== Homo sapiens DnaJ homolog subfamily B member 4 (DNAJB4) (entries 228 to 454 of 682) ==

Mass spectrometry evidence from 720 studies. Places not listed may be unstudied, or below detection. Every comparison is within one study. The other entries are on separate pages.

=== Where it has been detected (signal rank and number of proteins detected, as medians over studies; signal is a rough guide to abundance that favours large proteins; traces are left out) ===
• H1944 cells  no. 1700 of 2700 (1 study)
• colorectal tumor  no. 3300 of 10000 (1 study)
• DAOY cells  no. 2600 of 5900 (2 studies, 1900 to 3200)
• A549-ACE2 cells (Homo sapiens with Severe acute respiratory syndrome coronavirus 2)  no. 2500 of 5500 (2 studies, 1700 to 3200)
• Purkinje cells  no. 2000 of 3400 (1 study)
• LS174T cells  no. 2600 of 6000 (1 study)
• H1299 cells  no. 2900 of 7300 (3 studies, 1500 to 4800)
• osteosarcoma cells  no. 2800 of 7100 (1 study)
• oral squamous cell carcinoma  no. 2300 of 4600 (1 study)
• SK-N-SH cells (Homo sapiens with Severe acute respiratory syndrome coronavirus 2)  no. 2300 of 4600 (1 study)
• H226 cells  no. 1900 of 3100 (1 study)
• SUM159PT cells  no. 2600 of 6000 (4 studies, 1900 to 3300)
• cerebral organoids  no. 3000 of 7500 (3 studies, 2800 to 4900)
• melanoma  no. 3000 of 7300 (3 studies, 1900 to 5100)
• RC-K8 cells  no. 3100 of 7800 (1 study)
• A549-hACE2 cells (Homo sapiens with Severe acute respiratory syndrome coronavirus 2)  no. 2900 of 6700 (1 study)
• Huh7 cells (Homo sapiens with MERS coronavirus)  no. 2900 of 6900 (1 study)
• Huh7 cells  no. 3000 of 7600 (7 studies, 1800 to 4400)
• Caco-2 cells (Homo sapiens with Severe acute respiratory syndrome coronavirus 2)  no. 2500 of 5200 (1 study)
• UM-UC-3 cells  no. 2300 of 4100 (2 studies, 1800 to 2700)
• HT-1080 cells  no. 3200 of 8200 (3 studies, 2900 to 3400)
• olfactory bulb  no. 2000 of 3300 (1 study)
• A549-hACE2 cells  no. 2900 of 6700 (1 study)
• NCI-H660 cells  no. 3500 of 9500 (1 study)
• SNU-C5 cells (Homo sapiens with Escherichia coli)  no. 3400 of 9100 (1 study)
• Huh7 cells (Homo sapiens with SARS coronavirus)  no. 2900 of 6500 (1 study)
• NCI-H292 cells  no. 2800 of 6000 (1 study)
• trophectoderm stem cells  no. 2000 of 3000 (1 study)
• subcutaneous adipose tissue  no. 2500 of 4800 (2 studies, 2400 to 2500)
• hippocampal graft (Homo sapiens with Mus musculus)  no. 3100 of 7600 (1 study)
• ACHN cells  no. 2100 of 3400 (1 study)
• QBI-293 cells  no. 3000 of 7000 (1 study)
• breast tumor  no. 2300 of 4100 (1 study)
• HFF-1 cells (Homo sapiens with Monkeypox virus)  no. 2000 of 3000 (1 study)
• PNT1A cells  no. 2600 of 5300 (1 study)
• articular chondrocytes  no. 3100 of 7200 (1 study)
• RH36 cells  no. 2400 of 4300 (1 study)
• SNU-C5 cells  no. 3300 of 8000 (1 study)
• K562 cells  no. 3000 of 6900 (17 studies, middle half 2300 to 3200)
• mammary epithelial and breast cancer cell lines  no. 2400 of 4300 (1 study)
• GAMG cells  no. 3100 of 7000 (2 studies, 2900 to 3200)
• Ewing sarcoma xenograft tumors (Homo sapiens with Mus musculus)  no. 2800 of 5600 (1 study)
• prostate cancer cells  no. 3600 of 9600 (1 study)
• HEK293 Flp-In cells  no. 3400 of 8400 (1 study)
• diffuse intrinsic pontine glioma cells  no. 2300 of 3800 (1 study)
• NCI-H1975 cells  no. 3300 of 7900 (1 study)
• lung  no. 3200 of 7300 (4 studies, 560 to 4300)
• Ewing sarcoma cells  no. 3200 of 7300 (1 study)
• breast  no. 3200 of 7300 (1 study)
• high-grade glioma  no. 2500 of 4600 (1 study)
• LNCaP cells  no. 3000 of 6300 (4 studies, 2200 to 4400)
• BxPC-3 cells  no. 2200 of 3400 (2 studies, 2100 to 2300)
• 451Lu cells  no. 2400 of 4000 (1 study)
• CaOV3 cells  no. 2700 of 5000 (1 study)
• A2780 cells  no. 3200 of 7300 (3 studies, 3000 to 4800)
• RD cells  no. 3300 of 7700 (2 studies, 3300 to 3400)
• exocrine pancreas  no. 3100 of 6700 (1 study)
• KM12L4a cells  no. 2900 of 5600 (1 study)
• CD8+ CAR-T cells  no. 3100 of 6400 (1 study)
• NALM-6 cells  no. 3500 of 8100 (1 study)
• OV231 cells  no. 3300 of 7200 (1 study)
• occipital artery  no. 2500 of 4200 (1 study)
• SCC13 cells  no. 2600 of 4400 (1 study)
• skull  no. 2200 of 3300 (1 study)
• urinary bladder  no. 2600 of 4600 (1 study)
• aortic valve  no. 2400 of 3800 (1 study)
• LPS141 cells  no. 3200 of 6600 (1 study)
• iPSC-derived astrocytes (Homo sapiens with JC polyomavirus)  no. 3400 of 7600 (1 study)
• pancreatic islets  no. 2900 of 5200 (2 studies, 1600 to 4200)
• SK-MEL-28 cells  no. 4100 of 11000 (1 study)
• JHOC-5 cells  no. 3300 of 6900 (2 studies, 2600 to 4000)
• HEK293T cells  no. 3300 of 7000 (17 studies, middle half 2900 to 4000)
• HaCaT cells  no. 3600 of 8400 (3 studies, 3300 to 4100)
• SK-MEL-239 cells  no. 2700 of 4700 (1 study)
• OMM2.5 cells  no. 2300 of 3400 (1 study)
• WM239A cells  no. 3400 of 7200 (1 study)
• kidney  no. 3200 of 6400 (1 study)
• MEG-01 cells  no. 3400 of 7300 (2 studies, 2800 to 4100)
• AML cells  no. 3000 of 5700 (1 study)
• transplanted colon organoids  no. 3300 of 6700 (1 study)
• stem cell-derived cardiomyocyte aggregates  no. 2600 of 4000 (1 study)
• MIA PaCa-2 cells  no. 3200 of 6100 (5 studies, 1000 to 5300)
• naive pluripotent stem cells  no. 2700 of 4300 (1 study)
• U251 cells  no. 3000 of 5400 (3 studies, 2200 to 4200)
• HK-2 cells (Homo sapiens with Severe acute respiratory syndrome coronavirus 2)  no. 2700 of 4300 (1 study)
• EGI-1 cells  no. 3200 of 5800 (1 study)
• iPSC-derived midbrain dopaminergic neurons  no. 3400 of 6800 (2 studies, 3200 to 3700)
• liver spheroids  no. 3200 of 5900 (1 study)
• HaCaT cells (Homo sapiens with Human alphaherpesvirus 1)  no. 3200 of 5800 (1 study)
• NCI-H23 cells  no. 3100 of 5400 (2 studies, 1200 to 5000)
• Calu-3 cells (Homo sapiens with Severe acute respiratory syndrome coronavirus 2)  no. 3600 of 7500 (2 studies, 2300 to 5000)
• SK-OV-3 cells  no. 2900 of 4900 (1 study)
• cervical squamous cell carcinoma cells  no. 3400 of 6300 (1 study)
• iPSC-derived neurons  no. 3800 of 8100 (3 studies, 3800 to 4100)
• HCCLM3 cells  no. 3300 of 5800 (1 study)
• colon mucosa  no. 2800 of 4200 (1 study)
• T47D cells  no. 3000 of 4800 (1 study)
• 22Rv1 cells  no. 3000 of 5100 (1 study)
• keratinocytes  no. 3000 of 4900 (1 study)
• primary hepatocytes  no. 3200 of 5400 (2 studies, 3000 to 3400)
• PC-3 cells  no. 3700 of 7500 (4 studies, 2700 to 4900)
• liver  no. 3600 of 7000 (3 studies, 3300 to 4400)
• MCF10A cells  no. 3700 of 7300 (4 studies, 1700 to 4100)
• temporal artery  no. 2800 of 4200 (1 study)
• KM12SM cells  no. 3600 of 6700 (1 study)
• HAP1 cells  no. 3700 of 7100 (9 studies, middle half 3100 to 4200)
• BLM cells  no. 3900 of 7700 (1 study)
• HEK293 cells  no. 3900 of 7700 (17 studies, middle half 3000 to 4900)
• granulosa cells  no. 3200 of 5200 (2 studies, 3100 to 3300)
• urothelial cells  no. 3900 of 7500 (1 study)
• cancer cell lines  no. 3700 of 6900 (2 studies, 3200 to 4300)
• HepG2 cells  no. 3800 of 7200 (13 studies, middle half 3400 to 4200)
• medulloblastoma  no. 4000 of 7700 (2 studies, 3700 to 4200)
• liver metastasis  no. 3800 of 7000 (1 study)
• HLE-B3 cells  no. 3100 of 4600 (1 study)
• H460 cells  no. 3700 of 6500 (1 study)
• embryoid bodies  no. 3800 of 7200 (1 study)
• NIH:OVCAR-3 cells  no. 3200 of 4900 (1 study)
• Ishikawa cells  no. 3700 of 6800 (1 study)
• embryonic stem cells  no. 4300 of 9000 (3 studies, 4000 to 5600)
• Kasumi-1 cells  no. 3000 of 4500 (1 study)
• LS180 cells  no. 4800 of 11000 (1 study)
• urothelial cells (Homo sapiens with BK polyomavirus)  no. 4000 of 7500 (1 study)
• KM12 cells  no. 3800 of 6700 (1 study)
• bladder cancer cell lines  no. 3200 of 4900 (1 study)
• IGROV1 cells  no. 3300 of 5200 (1 study)
• A431 cells  no. 4100 of 8000 (2 studies, 3600 to 4700)
• A549 cells (Homo sapiens with Severe acute respiratory syndrome coronavirus 2)  no. 3600 of 6000 (2 studies, 2100 to 5100)
• ovarian tumor  no. 4400 of 8900 (1 study)
• esophagus  no. 3600 of 6000 (1 study)
• A549-ACE2 cells (Homo sapiens with Severe acute respiratory syndrome-related coronavirus)  no. 3200 of 4800 (1 study)
• medulloblastoma tumor  no. 4200 of 8300 (1 study)
• cortical organoids  no. 3300 of 4900 (2 studies)
• OCI-Ly1 cells  no. 4200 of 7900 (1 study)
• COR-L24 cells  no. 4300 of 8500 (1 study)
• giant cell tumor of bone cells  no. 4000 of 7000 (1 study)
• skin  no. 3400 of 5200 (1 study)
• SEM cells  no. 4300 of 8100 (1 study)
• pancreatic tumor  no. 4300 of 8200 (2 studies, 4000 to 4600)
• retinal pigment epithelium  no. 4000 of 7100 (1 study)
• metastatic pancreatic ductal adenocarcinoma tumor  no. 4000 of 7000 (1 study)
• hepatocytes  no. 3500 of 5200 (1 study)
• anterior lens capsule  no. 3500 of 5500 (1 study)
• H441 cells  no. 4200 of 7700 (2 studies, 3800 to 4600)
• OVSAHO cells  no. 3500 of 5000 (1 study)
• KYSE-270 cells  no. 4500 of 8300 (1 study)
• PANC-1 cells  no. 4200 of 7200 (4 studies, 2900 to 4300)
• SK-MEL-147 cells  no. 4400 of 8000 (1 study)
• iPSC-derived neuronal cells  no. 4300 of 7600 (1 study)
• kidney tubulointerstitium  no. 4100 of 6800 (1 study)
• MDA-MB-468 cells  no. 5200 of 11000 (1 study)
• D283 Med cells  no. 4900 of 9600 (1 study)
• LGG275 astrocytoma cells  no. 3700 of 5300 (1 study)
• A375 cells  no. 4000 of 6200 (7 studies, 3400 to 4400)
• MFM223 and MDA-MB-231 cells  no. 4200 of 6900 (1 study)
• Hep3B2.1-7 cells  no. 4100 of 6600 (1 study)
• Mono-Mac-6 cells  no. 3900 of 6000 (1 study)
• SW1990 cells  no. 4300 of 7000 (1 study)
• Huh7 cells (Homo sapiens with Severe acute respiratory syndrome coronavirus 2)  no. 4500 of 7600 (1 study)
• U937 cells  no. 4400 of 7300 (1 study)
• DLD-1 cells  no. 5000 of 9300 (2 studies, 4000 to 6000)
• HT-29 cells  no. 4700 of 8300 (4 studies, 1500 to 5000)
• iPSC-derived neural cells  no. 4700 of 8300 (1 study)
• iPSC-derived midbrain progenitor cells  no. 4200 of 6700 (1 study)
• LP-1 cells  no. 4700 of 8100 (1 study)
• SH-SY5Y cells  no. 4900 of 8700 (5 studies, 3300 to 6600)
• KBM-7 cells  no. 4500 of 7500 (1 study)
• MM6 cells  no. 4000 of 5900 (1 study)
• monocyte-derived macrophages  no. 4000 of 5800 (1 study)
• GP2d cells  no. 4100 of 6200 (1 study)
• HUVEC-CS cells  no. 4000 of 5900 (1 study)
• NB1 cells  no. 4800 of 8300 (2 studies, 4300 to 5300)
• cultured breast cell line  no. 4400 of 6900 (1 study)
• PEO1 cells  no. 4200 of 6300 (1 study)
• differentiated neural progenitor cells  no. 4100 of 5900 (1 study)
• AGS cells  no. 4300 of 6400 (2 studies, 3400 to 5300)
• kidney cortex  no. 4300 of 6200 (1 study)
• induced pluripotent stem cells  no. 4800 of 7900 (6 studies, 1100 to 5500)
• tumor  no. 4300 of 6200 (1 study)
• proximal tubular epithelial cells  no. 4400 of 6400 (1 study)
• Jurkat cells  no. 4500 of 6900 (2 studies, 4100 to 4900)
• KM12C cells  no. 4500 of 6800 (1 study)
• SU.86.86 cells  no. 4900 of 7900 (1 study)
• THP-1 macrophages (Homo sapiens with Vaccinia virus)  no. 4700 of 7200 (1 study)
• GSC456 glioblastoma stem cells  no. 4600 of 7000 (1 study)
• trophectoderm-like cells  no. 5200 of 8600 (1 study)
• HMy2.C1R cells  no. 4900 of 7700 (1 study)
• pancreatic neuroendocrine neoplasm  no. 4700 of 7000 (1 study)
• 293T cells  no. 4900 of 7600 (1 study)
• iPSC-derived cardiac cells  no. 4700 of 6800 (1 study)
• induced neurons  no. 5000 of 7600 (3 studies, 2100 to 5900)
• 293T cells (Homo sapiens with Severe acute respiratory syndrome coronavirus 2)  no. 5000 of 7600 (1 study)
• skin organoid epidermis  no. 4900 of 7100 (1 study)
• MAST109 cells  no. 5400 of 8700 (1 study)
• head and neck squamous cell carcinoma tumor  no. 5600 of 9200 (1 study)
• OPM-2 cells  no. 5300 of 8100 (1 study)
• leukemic stem/progenitor cells  no. 5200 of 7800 (1 study)
• T-REx-293 cells  no. 5600 of 8900 (1 study)
• Mast97 cells  no. 5600 of 8700 (1 study)
• T-ALL cells  no. 5200 of 7500 (1 study)
• lentoid bodies  no. 5600 of 8700 (1 study)
• SW480 cells  no. 5400 of 8200 (4 studies, 1900 to 5800)
• Flp-In 293 cells  no. 5300 of 7700 (1 study)
• cultured cancer cells  no. 5500 of 8300 (1 study)
• mobilized peripheral blood CD34+ cells  no. 5800 of 8300 (1 study)
• KCNR cells  no. 5900 of 8700 (1 study)

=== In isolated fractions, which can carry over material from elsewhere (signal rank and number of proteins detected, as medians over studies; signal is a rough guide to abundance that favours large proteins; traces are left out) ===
• iPSC-derived cardiac fibroblast matrix, decellularized extracellular matrix  no. 460 of 5700 (1 study)
• brain microvascular endothelial cells, extracellular vesicles  no. 360 of 2900 (1 study)
• HEK293T cells, REEP5-positive ER membrane vesicles  no. 460 of 3700 (1 study)
• HIPEC cells, extracellular vesicles  no. 480 of 2200 (1 study)
• WI-26 fibroblasts, culture medium  no. 460 of 2000 (1 study)
• aorta, heparin cation exchange peak  no. 460 of 1900 (1 study)
• myoblasts, membranes  no. 610 of 3000 (1 study)
• BJ fibroblasts, protein aggregates  no. 450 of 1500 (1 study)
• HIPEC cells, extracellular vesicles (Homo sapiens with Human betaherpesvirus 5)  no. 610 of 2300 (1 study)
• fibroblasts, cytosol  no. 1100 of 6100 (1 study)
• fibroblasts, cytosol (Homo sapiens with Murine respirovirus)  no. 1100 of 5900 (1 study)
• HEK293T cells, extracellular vesicles  no. 940 of 4200 (1 study)
• myotubes, culture medium  no. 730 of 2500 (1 study)
• angular gyrus, Sarkosyl-soluble fraction  no. 980 of 4000 (1 study)
• engineered vascular tissue, ECM-enriched extract (guanidine)  no. 1400 of 7800 (1 study)
• brain white matter, myelin  no. 1100 of 4600 (1 study)
• K562 cells, NP-40-soluble fraction  no. 1200 of 5400 (1 study)
• angular gyrus, sarkosyl-insoluble fraction  no. 1400 of 7500 (1 study)
• spinal cord, synaptoneurosomes  no. 1400 of 5500 (1 study)
• glioblastoma cells, mitochondria-associated membranes  no. 1800 of 7500 (1 study)
• IMR-90 cells, soluble fraction  no. 1700 of 7100 (1 study)